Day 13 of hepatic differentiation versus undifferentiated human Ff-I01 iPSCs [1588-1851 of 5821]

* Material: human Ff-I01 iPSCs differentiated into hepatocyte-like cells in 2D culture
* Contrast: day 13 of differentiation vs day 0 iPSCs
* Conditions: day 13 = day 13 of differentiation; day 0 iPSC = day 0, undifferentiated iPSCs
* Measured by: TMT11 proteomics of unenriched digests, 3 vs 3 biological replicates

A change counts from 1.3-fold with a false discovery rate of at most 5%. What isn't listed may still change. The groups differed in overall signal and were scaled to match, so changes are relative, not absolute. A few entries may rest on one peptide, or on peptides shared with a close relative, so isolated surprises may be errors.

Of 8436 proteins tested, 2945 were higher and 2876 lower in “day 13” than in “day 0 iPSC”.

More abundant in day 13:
RPN2 (Dolichyl-diphosphooligosaccharide--protein glycosyltransferase subunit 2): 4.4x, 3/3 agree; ZMPSTE24 (CAAX prenyl protease 1 homolog): 4.4x, 3/3 agree; LAMP1 (Lysosome-associated membrane glycoprotein 1): 4.4x, 3/3 agree; SPINK1 (Serine protease inhibitor Kazal-type 1): 4.4x, 2/2 agree; PPIB (Peptidyl-prolyl cis-trans isomerase B): 4.4x, 3/3 agree; TMEM135 (Transmembrane protein 135): 4.4x, 3/3 agree; MECP2 (Methyl-CpG-binding protein 2): 4.4x, 3/3 agree; ENTPD6 (Ectonucleoside triphosphate diphosphohydrolase 6): 4.3x, 3/3 agree; INSR (Insulin receptor): 4.3x, 3/3 agree; LRRC8D (Volume-regulated anion channel subunit LRRC8D): 4.3x, 3/3 agree; PTPN5 (Tyrosine-protein phosphatase non-receptor type 5): 4.3x, 3/3 agree; MMP14 (Matrix metalloproteinase-14): 4.3x, 3/3 agree; ABHD16A (Abhydrolase domain-containing protein 16A): 4.3x, 3/3 agree; PDE3B (cGMP-inhibited 3',5'-cyclic phosphodiesterase 3B): 4.3x, 2/2 agree.
GLDC (Glycine dehydrogenase (decarboxylating), mitochondrial): 4.3x, 3/3 agree; GALNT11 (Polypeptide N-acetylgalactosaminyltransferase 11): 4.3x, 3/3 agree; SCO2 (Protein SCO2 homolog, mitochondrial): 4.3x, 3/3 agree; SACM1L (Phosphatidylinositol-3-phosphatase SAC1): 4.3x, 3/3 agree; CPS1 (Carbamoyl-phosphate synthase [ammonia], mitochondrial): 4.3x, 3/3 agree; GNG5 (Guanine nucleotide-binding protein G(I)/G(S)/G(O) subunit gamma-5): 4.3x, 3/3 agree; NUCB1 (Nucleobindin-1): 4.3x, 3/3 agree; CNEP1R1 (Nuclear envelope phosphatase-regulatory subunit 1): 4.3x, 3/3 agree; MYDGF (Myeloid-derived growth factor): 4.3x, 3/3 agree; JUP (Junction plakoglobin): 4.3x, 3/3 agree; PCYT2 (Ethanolamine-phosphate cytidylyltransferase): 4.3x, 3/3 agree; YIF1A (Protein YIF1A): 4.3x, 3/3 agree; XIRP2 (Xin actin-binding repeat-containing protein 2): 4.3x, 3/3 agree; STAMBPL1 (AMSH-like protease): 4.3x, 2/2 agree.
GAMT (Guanidinoacetate N-methyltransferase): 4.3x, 3/3 agree; ETFB (Electron transfer flavoprotein subunit beta): 4.3x, 3/3 agree; SOD2 (Superoxide dismutase [Mn], mitochondrial): 4.3x, 3/3 agree; RAP1B (Ras-related protein Rap-1b): 4.3x, 3/3 agree; ARSA (Arylsulfatase A): 4.3x, 3/3 agree; HMGCL (Hydroxymethylglutaryl-CoA lyase, mitochondrial): 4.3x, 3/3 agree; SETD7 (Histone-lysine N-methyltransferase SETD7): 4.3x, 3/3 agree; MMAA (Methylmalonic aciduria type A protein, mitochondrial): 4.2x, 3/3 agree; H6PD (GDH/6PGL endoplasmic bifunctional protein): 4.2x, 3/3 agree; SGMS1 (Phosphatidylcholine:ceramide cholinephosphotransferase 1): 4.2x, 3/3 agree; GOLGA2 (Golgin subfamily A member 2): 4.2x, 3/3 agree; HM13 (Signal peptide peptidase): 4.2x, 3/3 agree; ATP6AP2 (Renin receptor): 4.2x, 3/3 agree; MANF (Mesencephalic astrocyte-derived neurotrophic factor): 4.2x, 3/3 agree.
NPR2 (Atrial natriuretic peptide receptor 2): 4.2x, 3/3 agree; ANO6 (Anoctamin-6): 4.2x, 3/3 agree; GAS6 (Growth arrest-specific protein 6): 4.2x, 3/3 agree; S1PR3 (Sphingosine 1-phosphate receptor 3): 4.2x, 3/3 agree; SUCLG1 (Succinate--CoA ligase [ADP/GDP-forming] subunit alpha, mitochondrial): 4.2x, 3/3 agree; FAM8A1 (Protein FAM8A1): 4.2x, 3/3 agree; SEMA6D (Semaphorin-6D): 4.2x, 3/3 agree; TOR1AIP1 (Torsin-1A-interacting protein 1): 4.2x, 3/3 agree; HEXB (Beta-hexosaminidase subunit beta): 4.2x, 3/3 agree; PRDM2 (PR domain zinc finger protein 2): 4.2x, 3/3 agree; PHLDB3 (Pleckstrin homology-like domain family B member 3): 4.2x, 3/3 agree; CYB5R1 (NADH-cytochrome b5 reductase 1): 4.2x, 3/3 agree; PRKCZ (Protein kinase C zeta type): 4.2x, 3/3 agree; CISD1 (CDGSH iron-sulfur domain-containing protein 1): 4.2x, 3/3 agree.
RPN1 (Dolichyl-diphosphooligosaccharide--protein glycosyltransferase subunit 1): 4.2x, 3/3 agree; PET117 (Protein PET117 homolog, mitochondrial): 4.2x, 2/2 agree; RHOBTB3 (Rho-related BTB domain-containing protein 3): 4.2x, 3/3 agree; FAAH (Fatty-acid amide hydrolase 1): 4.2x, 3/3 agree; ESYT2 (Extended synaptotagmin-2): 4.2x, 3/3 agree; CYB5R3 (NADH-cytochrome b5 reductase 3): 4.2x, 3/3 agree; ALG5 (Dolichyl-phosphate beta-glucosyltransferase): 4.2x, 3/3 agree; PTDSS1 (Phosphatidylserine synthase 1): 4.2x, 3/3 agree; DERL1 (Derlin-1): 4.2x, 3/3 agree; KALRN (Kalirin): 4.1x, 3/3 agree; FRZB (Secreted frizzled-related protein 3): 4.1x, 3/3 agree; GCHFR (GTP cyclohydrolase 1 feedback regulatory protein): 4.1x, 3/3 agree; SLC25A28 (Mitoferrin-2): 4.1x, 3/3 agree; SLC27A4 (Long-chain fatty acid transport protein 4): 4.1x, 3/3 agree.
ILVBL (2-hydroxyacyl-CoA lyase 2): 4.1x, 3/3 agree; TMEM259 (Membralin): 4.1x, 3/3 agree; ARL6IP5 (PRA1 family protein 3): 4.1x, 3/3 agree; DKFZp566H1924 (Neuroplastin): 4.1x, 3/3 agree; PPP1R9B (Neurabin-2): 4.1x, 3/3 agree; LIPG (Endothelial lipase): 4.1x, 3/3 agree; COMT (Catechol O-methyltransferase): 4.1x, 3/3 agree; EPHX2 (Bifunctional epoxide hydrolase 2): 4.1x, 3/3 agree; MYO5B (Unconventional myosin-Vb): 4.1x, 3/3 agree; ZNF613 (Zinc finger protein 613): 4.1x, 2/2 agree; ARHGAP29 (Rho GTPase-activating protein 29): 4.1x, 3/3 agree; ADD3 (Gamma-adducin): 4.1x, 3/3 agree; PALS1 (Protein PALS1): 4.1x, 3/3 agree; SSR4 (Translocon-associated protein subunit delta): 4.1x, 3/3 agree.
CLDN3 (Claudin-3): 4.1x, 3/3 agree; BAD (Bcl2-associated agonist of cell death): 4.1x, 3/3 agree; TMEM170A (Transmembrane protein 170A): 4.1x, 3/3 agree; GPR180 (Integral membrane protein GPR180): 4.1x, 3/3 agree; LPIN1 (Phosphatidate phosphatase LPIN1): 4.1x, 3/3 agree; CCL15 (C-C motif chemokine 15): 4.1x, 3/3 agree; CTDSP1 (Carboxy-terminal domain RNA polymerase II polypeptide A small phosphatase 1): 4.1x, 3/3 agree; ASAH1 (Acid ceramidase): 4.1x, 3/3 agree; PNPLA8 (Calcium-independent phospholipase A2-gamma): 4x, 3/3 agree; ERLIN1 (Erlin-1): 4x, 3/3 agree; BRF1 (Transcription factor IIIB 90 kDa subunit): 4x, 3/3 agree; LSS (Lanosterol synthase): 4x, 3/3 agree; CTSL (Procathepsin L): 4x, 3/3 agree; ACADSB (Short/branched chain specific acyl-CoA dehydrogenase, mitochondrial): 4x, 3/3 agree.
MCEE (Methylmalonyl-CoA epimerase, mitochondrial): 4x, 3/3 agree; CTNNB1 (Catenin beta-1): 4x, 3/3 agree; SLC25A24 (Mitochondrial adenyl nucleotide antiporter SLC25A24): 4x, 3/3 agree; ZNF189 (Zinc finger protein 189): 4x, 3/3 agree; ENPP4 (Bis(5'-adenosyl)-triphosphatase ENPP4): 4x, 3/3 agree; COL6A2 (Collagen alpha-2(VI) chain): 4x, 3/3 agree; VWA1 (von Willebrand factor A domain-containing protein 1): 4x, 3/3 agree; NDNF (Protein NDNF): 4x, 2/2 agree; PRSS8 (Prostasin): 4x, 3/3 agree; SLC16A3 (Monocarboxylate transporter 4): 4x, 3/3 agree; GALNS (N-acetylgalactosamine-6-sulfatase): 4x, 3/3 agree; RFLNA (Refilin-A): 4x, 3/3 agree; TSPAN7 (Tetraspanin): 4x, 3/3 agree; ACSS3 (Acyl-CoA synthetase short-chain family member 3, mitochondrial): 4x, 3/3 agree.
MATN2 (Matrilin-2): 4x, 3/3 agree; MIDEAS (Mitotic deacetylase-associated SANT domain protein): 4x, 3/3 agree; BTBD3 (BTB/POZ domain-containing protein 3): 4x, 2/2 agree; PHACTR2 (Phosphatase and actin regulator): 4x, 3/3 agree; BDH1 (D-beta-hydroxybutyrate dehydrogenase, mitochondrial): 4x, 3/3 agree; HTD2 (Hydroxyacyl-thioester dehydratase type 2, mitochondrial): 4x, 3/3 agree; MFF (Mitochondrial fission factor): 4x, 3/3 agree; EI24 (Etoposide-induced protein 2.4 homolog): 4x, 3/3 agree; FILIP1L (Filamin A-interacting protein 1-like): 4x, 3/3 agree; H2AX (Histone H2AX): 4x, 3/3 agree; CHCHD7 (Coiled-coil-helix-coiled-coil-helix domain-containing protein 7): 4x, 3/3 agree; GNA11 (Guanine nucleotide-binding protein subunit alpha-11): 4x, 3/3 agree; ROR2 (Tyrosine-protein kinase transmembrane receptor ROR2): 4x, 3/3 agree; ABCC2 (ATP-binding cassette sub-family C member 2): 4x, 2/2 agree.
NID1 (Nidogen-1): 3.9x, 3/3 agree; UBAC2 (Ubiquitin-associated domain-containing protein 2): 3.9x, 3/3 agree; TMTC3 (Protein O-mannosyl-transferase TMTC3): 3.9x, 3/3 agree; GUK1 (Guanylate kinase): 3.9x, 3/3 agree; LAMP2 (Lysosome-associated membrane glycoprotein 2): 3.9x, 3/3 agree; ANXA3 (Annexin A3): 3.9x, 3/3 agree.

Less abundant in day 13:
COPS8 (COP9 signalosome complex subunit 8): 3.1x, 3/3 agree; PPIL3 (Peptidyl-prolyl cis-trans isomerase): 3.1x, 3/3 agree; APITD1 (Centromere protein S): 3.1x, 2/2 agree; C1orf174 (UPF0688 protein C1orf174): 3.1x, 3/3 agree; HDDC2 (5'-deoxynucleotidase HDDC2): 3.1x, 3/3 agree; OTUB1 (Ubiquitin thioesterase OTUB1): 3.1x, 3/3 agree; PPP6R3 (Serine/threonine-protein phosphatase 6 regulatory subunit 3): 3.1x, 3/3 agree; UBE2A (Ubiquitin-conjugating enzyme E2 A): 3.1x, 3/3 agree; FKBP1A (Peptidyl-prolyl cis-trans isomerase FKBP1A): 3.1x, 3/3 agree; GABPA (GA-binding protein alpha chain): 3.1x, 3/3 agree; PITPNA (Phosphatidylinositol transfer protein alpha isoform): 3.1x, 3/3 agree; DDT (D-dopachrome decarboxylase): 3.1x, 3/3 agree; H7C0C1 (ATP synthase peripheral stalk subunit OSCP, mitochondrial): 3.1x, 3/3 agree; PDCL3 (Phosducin-like protein 3): 3.1x, 3/3 agree; HSPB11 (Intraflagellar transport protein 25 homolog): 3.1x, 3/3 agree; ABI2 (Abl interactor 2): 3.1x, 3/3 agree; ATF7IP (Activating transcription factor 7-interacting protein 1): 3.1x, 3/3 agree; RPE (Ribulose-phosphate 3-epimerase): 3.1x, 3/3 agree; CASP2 (Caspase-2): 3.1x, 3/3 agree; KDM3B (Lysine-specific demethylase 3B): 3.1x, 3/3 agree; GLO1 (Lactoylglutathione lyase): 3.1x, 3/3 agree; ENSA (Alpha-endosulfine): 3.1x, 3/3 agree; EEF1E1 (Eukaryotic translation elongation factor 1 epsilon-1): 3.1x, 3/3 agree; MOB1B (MOB kinase activator 1B): 3.1x, 3/3 agree; FBRSL1 (Fibrosin-1-like protein): 3.1x, 2/2 agree.
GARS1 (Glycine--tRNA ligase): 3.1x, 3/3 agree; FARSA (Phenylalanine--tRNA ligase alpha subunit): 3.1x, 3/3 agree; NIBAN2 (Protein Niban 2): 3.1x, 3/3 agree; RBPJ (Recombining binding protein suppressor of hairless): 3.1x, 3/3 agree; RNF141 (RING finger protein 141): 3.1x, 2/2 agree; SPAG7 (Sperm-associated antigen 7): 3x, 3/3 agree; FAF1 (FAS-associated factor 1): 3x, 3/3 agree; SMAP (Small acidic protein): 3x, 3/3 agree; AHSA1 (Activator of 90 kDa heat shock protein ATPase homolog 1): 3x, 3/3 agree; SNAP47 (Synaptosomal-associated protein 47): 3x, 3/3 agree; ESD (S-formylglutathione hydrolase): 3x, 3/3 agree; NTMT1 (N-terminal Xaa-Pro-Lys N-methyltransferase 1): 3x, 3/3 agree; C9orf40 (Uncharacterized protein C9orf40): 3x, 3/3 agree; CLIC4 (Chloride intracellular channel protein 4): 3x, 3/3 agree; ZNF286A (Zinc finger protein 286A): 3x, 3/3 agree; UBR5 (E3 ubiquitin-protein ligase UBR5): 3x, 3/3 agree; CWC27 (Spliceosome-associated protein CWC27 homolog): 3x, 3/3 agree; TBC1D4 (TBC1 domain family member 4): 3x, 3/3 agree; NME1-NME2 (Nucleoside diphosphate kinase): 3x, 3/3 agree; NFYB (Nuclear transcription factor Y subunit beta): 3x, 3/3 agree; PHF6 (PHD finger protein 6): 3x, 3/3 agree; BZW2 (Basic leucine zipper and W2 domain-containing protein 2): 3x, 3/3 agree; STRAP (Serine-threonine kinase receptor-associated protein): 3x, 3/3 agree; USP9X (Ubiquitin carboxyl-terminal hydrolase 9X): 3x, 3/3 agree; PREP (Prolyl endopeptidase): 3x, 3/3 agree.
CDA (Cytidine deaminase): 3x, 2/2 agree; SMYD4 (Protein-lysine N-methyltransferase SMYD4): 3x, 3/3 agree; CCDC77 (Coiled-coil domain-containing protein 77): 3x, 2/2 agree; RFC5 (Replication factor C subunit 5): 3x, 3/3 agree; TRMT1L (tRNA (guanine(27)-N(2))-dimethyltransferase): 3x, 3/3 agree; RAB19 (Ras-related protein Rab-19): 3x, 3/3 agree; FOXJ3 (Forkhead box protein J3): 3x, 2/2 agree; MAP2K1 (Dual specificity mitogen-activated protein kinase kinase 1): 3x, 3/3 agree; EIF3K (Eukaryotic translation initiation factor 3 subunit K): 3x, 3/3 agree; MAP1LC3B (Microtubule-associated proteins 1A/1B light chain 3B): 3x, 3/3 agree; THOP1 (Thimet oligopeptidase): 3x, 3/3 agree; METTL26 (Methyltransferase-like 26): 3x, 3/3 agree; UBE2D3 (Ubiquitin-conjugating enzyme E2 D3): 3x, 3/3 agree; ARMC6 (Armadillo repeat-containing protein 6): 3x, 3/3 agree; CCT4 (T-complex protein 1 subunit delta): 3x, 3/3 agree; SOX12 (Transcription factor SOX-12): 3x, 3/3 agree; RUVBL2 (RuvB-like 2): 3x, 3/3 agree; TRIT1 (tRNA dimethylallyltransferase): 3x, 3/3 agree; SLC2A1 (Solute carrier family 2, facilitated glucose transporter member 1): 3x, 3/3 agree; XPO7 (Exportin-7): 3x, 3/3 agree; FEN1 (Flap endonuclease 1): 3x, 3/3 agree; KIF5C (Kinesin heavy chain isoform 5C): 3x, 3/3 agree; KEAP1 (Kelch-like ECH-associated protein 1): 3x, 3/3 agree; CSDE1 (Cold shock domain-containing protein E1): 3x, 3/3 agree; UBE2N (Ubiquitin-conjugating enzyme E2 N): 3x, 3/3 agree.
TXNL1 (Thioredoxin-like protein 1): 3x, 3/3 agree; TOMM34 (Mitochondrial import receptor subunit TOM34): 3x, 3/3 agree; ENOPH1 (Enolase-phosphatase E1): 2.9x, 3/3 agree; STIP1 (Stress-induced-phosphoprotein 1): 2.9x, 3/3 agree; TUBB (Tubulin beta chain): 2.9x, 3/3 agree; RCCD1 (RCC1 domain-containing protein 1): 2.9x, 3/3 agree; EIF4A1 (Eukaryotic initiation factor 4A-I): 2.9x, 3/3 agree; MTHFD2 (Bifunctional methylenetetrahydrofolate dehydrogenase/cyclohydrolase, mitochondrial): 2.9x, 3/3 agree; RBM24 (RNA-binding protein 38): 2.9x, 3/3 agree; DCUN1D5 (DCN1-like protein 5): 2.9x, 3/3 agree; PDE6D (Retinal rod rhodopsin-sensitive cGMP 3',5'-cyclic phosphodiesterase subunit delta): 2.9x, 3/3 agree; SPIN2B (Spindlin-2B): 2.9x, 2/2 agree; PAN2 (PAN2-PAN3 deadenylation complex catalytic subunit PAN2): 2.9x, 3/3 agree; C1orf226 (Uncharacterized protein C1orf226): 2.9x, 3/3 agree; TBCC (Tubulin-specific chaperone C): 2.9x, 3/3 agree; NEDD1 (Protein NEDD1): 2.9x, 3/3 agree; RFXAP (Regulatory factor X-associated protein): 2.9x, 2/2 agree; CORO2B (Coronin-2B): 2.9x, 2/2 agree; UMPS (Uridine 5'-monophosphate synthase): 2.9x, 3/3 agree; CTC1 (CST complex subunit CTC1): 2.9x, 2/2 agree; PFKP (ATP-dependent 6-phosphofructokinase, platelet type): 2.9x, 3/3 agree; TGFB1I1 (Transforming growth factor beta-1-induced transcript 1 protein): 2.9x, 3/3 agree; FBXO30 (F-box only protein 30): 2.9x, 3/3 agree; DFFA (DNA fragmentation factor subunit alpha): 2.9x, 3/3 agree; PACSIN1 (Protein kinase C and casein kinase substrate in neurons protein 1): 2.9x, 2/2 agree.
PPP1R2 (Protein phosphatase inhibitor 2): 2.9x, 3/3 agree; SEPW1 (Selenoprotein W): 2.9x, 2/2 agree; SRPK1 (SRSF protein kinase 1): 2.9x, 3/3 agree; HOOK1 (Protein Hook homolog 1): 2.9x, 3/3 agree; CAPRIN1 (Caprin-1): 2.9x, 3/3 agree; DDX20 (Probable ATP-dependent RNA helicase DDX20): 2.9x, 3/3 agree; DPCD (Protein DPCD): 2.9x, 3/3 agree; BCL9 (B-cell CLL/lymphoma 9 protein): 2.9x, 3/3 agree; EEF1AKMT2 (EEF1A lysine methyltransferase 2): 2.9x, 2/2 agree; ATXN7L3B (Ataxin-7-like protein 3B): 2.9x, 3/3 agree; SUB1 (Activated RNA polymerase II transcriptional coactivator p15): 2.9x, 3/3 agree; DCP1B (mRNA-decapping enzyme 1B): 2.9x, 3/3 agree; AASDHPPT (L-aminoadipate-semialdehyde dehydrogenase-phosphopantetheinyl transferase): 2.9x, 3/3 agree; APRT (Adenine phosphoribosyltransferase): 2.9x, 3/3 agree; RPAP2 (Putative RNA polymerase II subunit B1 CTD phosphatase RPAP2): 2.9x, 3/3 agree; DUS3L (tRNA-dihydrouridine(47) synthase [NAD(P)(+)]-like): 2.9x, 3/3 agree; DCK (Deoxycytidine kinase): 2.9x, 3/3 agree; GSPT1 (Eukaryotic peptide chain release factor GTP-binding subunit ERF3A): 2.9x, 3/3 agree; FBXO22 (F-box only protein 22): 2.9x, 3/3 agree; NSUN6 (tRNA (cytosine(72)-C(5))-methyltransferase NSUN6): 2.9x, 3/3 agree; ZNF706 (Zinc finger protein 706): 2.9x, 3/3 agree; ZMIZ2 (Zinc finger MIZ domain-containing protein 2): 2.9x, 2/2 agree; VARS (Valine--tRNA ligase): 2.9x, 3/3 agree; B1AN89: 2.9x, 3/3 agree; PLCB3 (1-phosphatidylinositol 4,5-bisphosphate phosphodiesterase beta-3): 2.9x, 3/3 agree.
ORC3 (Origin recognition complex subunit 3): 2.9x, 3/3 agree; HAUS7 (HAUS augmin-like complex subunit 7): 2.9x, 3/3 agree; PPP1R14B (Protein phosphatase 1 regulatory subunit 14B): 2.9x, 3/3 agree; MAPRE1 (Microtubule-associated protein RP/EB family member 1): 2.9x, 3/3 agree; CNN2 (Calponin): 2.9x, 3/3 agree; KIF18B (Kinesin-like protein KIF18B): 2.9x, 2/2 agree; PFKM (ATP-dependent 6-phosphofructokinase, muscle type): 2.9x, 3/3 agree.